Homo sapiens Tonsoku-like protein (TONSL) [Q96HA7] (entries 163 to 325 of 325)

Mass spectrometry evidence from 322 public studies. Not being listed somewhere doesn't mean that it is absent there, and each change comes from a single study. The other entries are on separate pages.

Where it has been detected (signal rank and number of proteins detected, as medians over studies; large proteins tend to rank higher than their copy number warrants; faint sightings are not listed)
K029A cells	rank 4200 of 6600 (1 study)
A549 cells	rank 4600 of 8000 (7 studies, 3500 to 6400)
GP2d cells	rank 4300 of 6700 (1 study)
SKOV3-IP1 cells	rank 4100 of 6300 (1 study)
Merkel cell carcinoma xenograft tumor (Homo sapiens with Mus musculus)	rank 5400 of 11000 (1 study)
urothelial cells (Homo sapiens with BK polyomavirus)	rank 4500 of 7500 (1 study)
fibroblasts (Homo sapiens with Murine respirovirus)	rank 4500 of 7300 (1 study)
Ewing sarcoma cells	rank 4500 of 7300 (1 study)
HMy2.C1R cells	rank 4700 of 7700 (1 study)
1BR3-hTERT cells	rank 4600 of 7400 (1 study)
renal proximal tubular epithelial cells (Homo sapiens with BK polyomavirus)	rank 4600 of 7500 (1 study)
BT-549 cells	rank 4500 of 7000 (1 study)
VL-17A cells	rank 4200 of 6100 (1 study)
urothelial cells	rank 4700 of 7500 (1 study)
LP-1 cells	rank 4900 of 8100 (1 study)
SK-MEL-2 cells	rank 4400 of 6600 (1 study)
KM12SM cells	rank 4400 of 6700 (1 study)
OPM-2 cells	rank 4900 of 8100 (1 study)
SW480 cells	rank 4600 of 7200 (4 studies, 3600 to 6300)
T-REx-293 cells	rank 5200 of 8900 (1 study)
renal proximal tubular epithelial cells	rank 4800 of 7500 (1 study)
SNU-423 cells	rank 4500 of 6600 (1 study)
HepG2 cells	rank 4900 of 7800 (7 studies, 3200 to 5700)
MAST109 cells	rank 5200 of 8700 (1 study)
liver metastasis	rank 4700 of 7000 (1 study)
colorectal cancer organoids	rank 4400 of 6400 (1 study)
MEG-01 cells	rank 4800 of 7400 (1 study)
Hep3B2.1-7 cells	rank 4500 of 6600 (1 study)
BJ-5ta cells	rank 4500 of 6400 (1 study)
melanoma cells	rank 4800 of 7400 (1 study)
MCF10A cells	rank 5100 of 8300 (2 studies, 4800 to 5400)
LS1034 cells	rank 5000 of 7900 (1 study)
T47D cells	rank 4700 of 6900 (1 study)
Mast97 cells	rank 5300 of 8700 (1 study)
PANC-1 cells	rank 5300 of 8500 (2 studies, 5100 to 5400)
mesenchymal stem cells	rank 5000 of 7500 (1 study)
MFM223 and MDA-MB-231 cells	rank 4800 of 6900 (1 study)
gastric cancer cell lines	rank 5200 of 7500 (1 study)
KCNR cells	rank 5600 of 8700 (1 study)
SW1463 cells	rank 5600 of 8600 (1 study)
lentoid bodies	rank 6100 of 8700 (1 study)

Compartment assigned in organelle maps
nucleus	U2OS cells, NCI-H1568 cells, NCI-H1975 cells, NCI-H2009 cells, NCI-H727 cells, HEK293 cells, THP-1 cells

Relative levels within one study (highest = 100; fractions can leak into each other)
MDA-MB-453 cells 100, HCC1599 cells 75, MDA-MB-231 cells 59, BT-549 cells 58, down to SUM185PE cells 40
embryoid bodies 100, induced pluripotent stem cells 86, foreskin fibroblasts 38
THP-1 cells 100, OCI-AML2 cells 97, HL-60 cells 96, RS4;11 cells 91, down to SET-2 cells 27
SU.86.86 cells 100, KYSE-270 cells 68, COR-L24 cells 65, TT cells 19
SK-MEL-2 cells 100, Jurkat cells 88, K562 cells 77, BLM cells 74, down to MCF7 cells 39
MIA PaCa-2 cells 100, HPAC cells 49, SW1990 cells 36, Panc 10.05 cells 32, down to AsPC-1 cells 9
K562 cells 100, U2OS cells 97, HEK293 cells 46, RKO cells 41, down to GAMG cells 3

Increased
primary B cells isolated from human peripheral blood and cultured; EBV infection (4 days) vs uninfected: 3.4-fold (n=3)
primary B cells isolated from human peripheral blood and cultured; EBV infection (7 days) vs uninfected: 3.4-fold (n=3)
primary B cells isolated from human peripheral blood and cultured; EBV infection (14 days) vs uninfected: 3-fold (n=3)
primary B cells isolated from human peripheral blood and cultured; EBV infection (28 days) vs uninfected: 3.2-fold (n=3)
brain organoids derived from human induced pluripotent stem cells; prototypic OROV BeAn infection vs mock: 1.7-fold (n=3)
cultured human cells (FamB set); Torin plus CK2 inhibitor vs Torin alone: 1.5-fold (n=4)
crude chromatin fraction of human HEK293 cells; heat shock vs control: 1.8-fold (n=3)
human HT-29 colorectal adenocarcinoma cells; 50 µM mitragynine (24 h) vs DMSO vehicle: 2-fold (n=5)
human hTERT-RPE-1 cells synchronised with palbociclib; 15 h (M/early G1) vs 0 h after release from palbociclib arrest: 1.3-fold (n=2)
human induced pluripotent stem cells 201B7 vs human dermal fibroblasts HDF1388 in culture; iPSC 201B7 vs parental dermal fibroblasts: 9.9-fold (n=3)
early-stage non-small cell lung cancer tumours; squamous cell carcinoma vs adenocarcinoma: 1.5-fold (n=32)
early-stage non-small cell lung cancer tumours; large cell carcinoma vs adenocarcinoma: 1.4-fold (n=22)
early-stage non-small cell lung cancer tumours; large cell neuroendocrine carcinoma vs adenocarcinoma: 1.6-fold (n=10)
human PaTu-8902 pancreatic cancer cells; 5 uM brequinar (24 h) vs DMSO: 1.4-fold (n=3)
PMA-differentiated human THP-1 macrophages; MVA infection (12 h) vs mock-infected (12 h): 1.7-fold (n=2)

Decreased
human 1BR3-hTERT immortalized fibroblasts; 6 Gy irradiation (48 h) vs untreated, in PBRM1 knockout cells: 2.1-fold (n=2)
human 22Rv1 prostate cancer cells; PeS-9 (4 µM, 48 h) vs DMSO vehicle: 1.6-fold (n=3)
human A375 melanoma cells; A922500 (DGAT1 inhibitor, 72 h) vs untreated: 2-fold (n=3)
human A375 melanoma cells; vemurafenib (24 h) vs untreated: 1.7-fold (n=3)
human A431 epidermoid carcinoma cells; gefitinib (48 h) vs untreated, both with control siRNA: 1.3-fold (n=3)
human A549 lung adenocarcinoma cells; bleomycin (60 ug/mL, 72 h) vs DMSO control: 4.7-fold (n=5)
human A549 lung carcinoma cells; cisplatin vs dimethylformamide vehicle: 2.1-fold (n=5)
10-week cortical organoids differentiated from human induced pluripotent stem cells vs human induced pluripotent stem cells (UCLiOO017-A-1 line); cortical organoids (IDMA medium) vs undifferentiated iPSCs: quantified only in iPSC (n=3)
cultured human cells; covalent PIN1 inhibitor CL41 vs DMSO: 1.7-fold (n=2)
cultured human cells; covalent PIN1 inhibitor CL71 vs DMSO: 1.4-fold (n=2)
patient-derived GNS166 glioma stem cells cultured as adherent neural stem cell cultures; 5 µM FRB44 vs untreated: 2.3-fold (n=4)
human GSC456 glioblastoma stem cells; YRDC knockdown vs control knockdown, both in high threonine medium: 1.4-fold (n=4)
human HCCLM3 hepatocellular carcinoma cells; TGFB1 (10 ng/mL, 48 h) vs untreated: 5.2-fold (n=3)
human HT29 colorectal cancer cells; PHD2 and GSTP1 double knockout vs control: 2.4-fold (n=3)
NP-40-insoluble fraction of human IMR90 lung fibroblasts; replicative senescent vs proliferative: 2.5-fold (n=4)
NP-40-insoluble fraction of human IMR90 lung fibroblasts; replicative senescent vs proliferative, both ATP-supplemented: 2.6-fold (n=4)
proliferative early-passage human IMR90 lung fibroblasts; Inflachromene (5 days) vs untreated: quantified only in untreated (n=3)
proliferative early-passage human IMR90 lung fibroblasts; DMAG-17 (3 days) vs untreated: 5.3-fold (n=3)
proliferative early-passage human IMR90 lung fibroblasts; hydrogen peroxide (2 h, lysed 24 h later) vs untreated: 1.9-fold (n=3)
human IMR90 lung fibroblasts; replicative senescence vs proliferative cells: 1.9-fold (n=4)
induced hepatocytes differentiated from human iPSCs in culture vs human induced pluripotent stem cells; induced hepatocytes vs iPSCs, both control: quantified only in iPSC control (n=5)
human hiPSC-derived Ngn2-induced neurons vs human hiPSCs; Ngn2-induced neurons (18 days) vs hiPSCs: 7.9-fold (n=2)
H9 human embryonic stem cells differentiating into induced neurons by NGN2 induction; day 4 vs day 0 of neuronal differentiation: 1.3-fold (n=2)
H9 human embryonic stem cells differentiating into induced neurons by NGN2 induction; day 8 vs day 0 of neuronal differentiation: 1.3-fold (n=2)
H9 human embryonic stem cells differentiating into induced neurons by NGN2 induction; day 10 vs day 0 of neuronal differentiation: 1.5-fold (n=2)
H9 human embryonic stem cells differentiating into induced neurons by NGN2 induction; day 12 vs day 0 of neuronal differentiation: 1.8-fold (n=2)
human iPSC-derived cells carrying doxycycline-inducible NGN2, cultured feeder-free; day 7 of neuronal induction vs undifferentiated iPSCs: 8.4-fold (n=3)
human iPSC-derived cells carrying doxycycline-inducible NGN2, cultured feeder-free; day 14 of neuronal induction vs undifferentiated iPSCs: 4.4-fold (n=3)
human iPSC-derived cardiomyocytes; day 60 vs day 5 of maturation, wild type: 8.2-fold (n=3)
human iPSC-derived cardiomyocytes; day 60 vs day 5 of maturation, cTnC D65A mutant: 6.1-fold (n=3)
human induced pluripotent stem cells differentiated into keratinocytes in culture; day 17 of differentiation vs day 0: 2.4-fold (n=5)
human KOLF2.1J iPSCs differentiated into neurons in culture; day 7 of neuronal differentiation vs undifferentiated iPSCs: 4-fold (n=5)
human KOLF2.1J iPSCs differentiated into neurons in culture; day 10 of neuronal differentiation vs undifferentiated iPSCs: 8.3-fold (n=5)
human KOLF2.1J iPSCs differentiated into neurons in culture; day 14 of neuronal differentiation vs undifferentiated iPSCs: 9.7-fold (n=5)
human KOLF2.1J iPSCs differentiated into neurons in culture; day 21 of neuronal differentiation vs undifferentiated iPSCs: 6.9-fold (n=5)
human KOLF2.1J iPSCs differentiated into neurons in culture; day 28 of neuronal differentiation vs undifferentiated iPSCs: quantified only in day 0 (n=5)
human Ff-I01 iPSCs differentiated into hepatocyte-like cells in 2D culture; day 4 of differentiation vs day 0 iPSCs: 1.7-fold (n=2)
human Ff-I01 iPSCs differentiated into hepatocyte-like cells in 2D culture; day 7 of differentiation vs day 0 iPSCs: 2-fold (n=3)
human Ff-I01 iPSCs differentiated into hepatocyte-like cells in 2D culture; day 9 of differentiation vs day 0 iPSCs: 1.8-fold (n=3)
human Ff-I01 iPSCs differentiated into hepatocyte-like cells in 2D culture; day 11 of differentiation vs day 0 iPSCs: 2.3-fold (n=3); this study has 3 more such comparisons
human JeKo-1 mantle cell lymphoma cells with CRISPR activation; CTL019 CAR-T cells (3 days) vs no CAR-T cells, non-targeting control: 1.7-fold (n=3)
human K562 cells with SNORD98 gene inactivated; PMA vs untreated, in SNORD98-inactivated cells: quantified only in SNORD98 KO untreated (n=4)
NP-40-soluble proteins of human K562 cells; heat shock (0 h recovery) vs mock shock: 3.2-fold (n=3)
NP-40-soluble proteins of human K562 cells; heat shock (1 h recovery) vs mock shock: 2.9-fold (n=3)
immortalized human KM155C25 skeletal muscle satellite cells; differentiation day 2 (48 h) vs proliferating myoblasts (day -1): 1.5-fold (n=3)
immortalized human KM155C25 skeletal muscle satellite cells; differentiation day 3 (72 h) vs proliferating myoblasts (day -1): 1.6-fold (n=3)
immortalized human KM155C25 skeletal muscle satellite cells; differentiation day 4 (96 h) vs proliferating myoblasts (day -1): 1.7-fold (n=3)
human LNCaP prostate cancer cells vs human RWPE-1 benign prostate epithelial cells; LNCaP prostate cancer cells vs benign RWPE-1 cells, both in MEM: 2.1-fold (n=3)
human LNCaP cells; compound T (48 h) vs DMSO: 1.8-fold (n=3)
human LUHMES cells differentiated towards neurons in culture; day 15 of differentiation vs day 0, wild type: quantified only in WT day 0 (n=3)
human MCF7 breast cancer cells; STARD7 shRNA knockdown vs control shRNA: 1.8-fold (n=3)
human MDA-MB-231 breast cancer cells; palbociclib (7 days) vs DMSO, in serum-containing medium: 2.4-fold (n=2)
human MDA-MB-231 breast cancer cells; palbociclib (7 days) vs DMSO, serum-free medium for the last 24 h: 1.9-fold (n=3)
human MDA-MB-231 triple-negative breast cancer cells; radioresistant vs parental (radiosensitive): 1.6-fold (n=3)
human MM.1S multiple myeloma cells; E14 (1 µM, 18 h) vs DMSO: 1.8-fold (n=4)
human NB1 neuroblastoma cells; ALKAL2 with lorlatinib vs ALKAL2 alone, 24 h: 1.3-fold (n=2)
human NCI-H1944 lung adenocarcinoma cells; IFN-γ (48 h) vs no IFN-γ, both with PTP4A1 siRNA: 1.3-fold (n=3)
human OMM2.5 uveal melanoma cells expressing Cas9 with a doxycycline-inducible CDS2 sgRNA; doxycycline-induced CDS2 knockout vs DMSO vehicle: 2.9-fold (n=3)
human PANC-1 pancreatic cancer cells; RMC-7977 (168 h) vs DMSO: 2.1-fold (n=3)
human PC3 cells; compound T (48 h) vs DMSO: 2.3-fold (n=3)
human PSN1 pancreatic cancer cells; JNJ-64619178 plus indisulam (96 h) vs DMSO: 1.5-fold (n=8)
human ReNcell neural stem cells differentiated into neurons; day 3 vs day 0 of neuronal induction, 2D culture: 3.2-fold (n=2)
human ReNcell neural stem cells differentiated into neurons; day 8 vs day 0 of neuronal induction, 2D culture: 2.9-fold (n=2)
human ReNcell neural stem cells differentiated into neurons; day 18 vs day 0 of neuronal induction, 2D culture: 2.3-fold (n=2)
human ReNcell neural stem cells differentiated into neurons; day 8 vs day 0 of neuronal induction, 3D culture: 1.5-fold (n=2)
human ReNcell neural stem cells differentiated into neurons; day 18 vs day 0 of neuronal induction, 3D culture: 1.7-fold (n=2)
human SH-SY5Y neuroblastoma cells; FT671 vs DMSO, undifferentiated: 1.9-fold (n=3)
human SH-SY5Y neuroblastoma cells; differentiation for 10 days vs undifferentiated, wild type: 5.4-fold (n=3)
human SW1222 colorectal cancer cells; hypoxia vs normoxia, both at pH 6.4: 2-fold (n=3)
human SW1222 colorectal cancer cells; acidic pH 6.4 vs pH 7.4, both in hypoxia: 1.6-fold (n=3)
human THP-1 cells; Semliki Forest virus infection vs mock: 1.7-fold (n=4)
human U2OS cells; EL133 vs DMSO: 1.7-fold (n=4)
human UM-Chor1 chordoma cells expressing Cas9; TBXT-inhibiting DARPin D4 vs control DARPin E3_5, both with IGFBP3 knockout: 1.7-fold (n=3)
human WaGa Merkel cell carcinoma cells; TA shRNA knockdown vs no knockdown, both with doxycycline for 9 days: quantified only in control (n=3)

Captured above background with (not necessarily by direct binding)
anti-FLAG pull-downs from human DU145 cells; SpCas9-Flag pull-down vs negative control pull-down: quantified only in SpCas9-Flag (n=3)
anti-HA pull-downs from formaldehyde-crosslinked human HAP1 cells; SRBD1-HA pull-down vs parental cells without HA tag: 4.8-fold (n=4)
nascent DNA iPOND pull-downs from human HCT116 cells; EdU-biotin nascent DNA pull-down vs no biotin-azide control: quantified only in untreated (n=3)
Strep affinity pull-downs from human HEK293T cells; TwinStrep-AMPK alpha1 pull-down vs vector control pull-down: 7.4-fold (n=3)
anti-GFP chromatin pull-downs from human HEK293T cells with doxycycline-induced GFP-tagged protein; ZBTB11-GFP pull-down vs GFP alone: quantified only in ZBTB11-GFP (n=2)
His6-tagged bait pull-downs on m-IMAC columns from human MCF-7 cell lysate; His6-Max pull-down vs His6-GFP control pull-down: 3.7-fold (n=3, technical repeats)
anti-FLAG pull-downs from human MDA-MB-231 cells; Flag-UBL3 pull-down vs Flag empty vector: quantified only in Flag-UBL3 (n=3)
anti-FLAG pull-downs from human MDA-MB-231 cells; Flag-UBL3 pull-down vs Flag-UBL3 C113/114A mutant pull-down: quantified only in Flag-UBL3 (n=3)
streptavidin pull-downs of biotinylated proteins from human RKO cells expressing TurboID-TRIM52 vs streptavidin pull-downs of biotinylated proteins from human RKO cells expressing TurboID-EGFP; TurboID-TRIM52 pull-down vs TurboID-EGFP pull-down, both with epoxomicin: 2.8-fold (n=3)
anti-telomere-factor ChIP pull-downs of crosslinked chromatin from human U2OS cells; TRF2 ChIP vs IgG ChIP: quantified only in TRF2 ChIP (n=4)

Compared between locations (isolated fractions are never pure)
Homo sapiens; fibroblasts vs iPSCs: 2.2-fold lower (n=3)

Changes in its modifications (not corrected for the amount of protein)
S719 phosphorylation (Q96HA7): human NCI-H358 lung cancer cells; MRTX1257 (24 h) vs DMSO: 1.4-fold lower (n=4)
S719 phosphorylation (Q96HA7): human MIA PaCa-2 pancreatic cancer cells; MRTX1257 (24 h) vs DMSO: 1.6-fold lower (n=4)
S719 phosphorylation (Q96HA7): human RPE1 epithelial cells; DYRK1B-SFB overexpression (doxycycline, 36 h) vs DYRK1B control line: 1.3-fold lower (n=2)
S719 phosphorylation (Q96HA7): human RPE-1 retinal pigment epithelial cells; DYRK1A(WT)-SFB overexpression vs parental: 3.6-fold lower (n=4)
S719 phosphorylation (Q96HA7): human RPE-1 retinal pigment epithelial cells; kinase-dead DYRK1A(K188R)-SFB vs wild-type DYRK1A-SFB overexpression: 3.4-fold higher (n=4)
S719 phosphorylation (Q96HA7): human U251 glioblastoma cells; 10 µM ALGERNON (72 h) vs untreated: 1.7-fold higher (n=4)
S860 and/or S867 phosphorylation (Q96HA7): human PANC-1 pancreatic carcinoma cells; vvDD-IL2 vaccinia virus infection vs mock: 2.2-fold lower (n=4)
S865 phosphorylation (Q96HA7): human MIA PaCa-2 pancreatic cancer cells; MRTX1257 (24 h) vs DMSO: 1.6-fold higher (n=4)
S865 phosphorylation (Q96HA7): human PANC-1 pancreatic carcinoma cells; vvDD-IL2 vaccinia virus infection vs mock: 2.2-fold lower (n=4)
S870 phosphorylation (Q96HA7): human RPE1 epithelial cells; DYRK1B-SFB overexpression (doxycycline, 36 h) vs DYRK1B control line: 1.7-fold lower (n=2)
S905 phosphorylation (Q96HA7): human BT-474 cells; 10% serum (10 min) vs untreated: 2-fold lower (n=4)
S905 phosphorylation (Q96HA7): human cardiac myocytes (HCM) in culture; 10% serum (10 min) vs untreated: 180-fold lower (n=4)
S905 phosphorylation (Q96HA7): human DLD-1 cells; 10% serum (10 min) vs untreated: 2.4-fold lower (n=4)
S905 phosphorylation (Q96HA7): human ML-1 cells; 10% serum (10 min) vs untreated: 2.5-fold lower (n=4)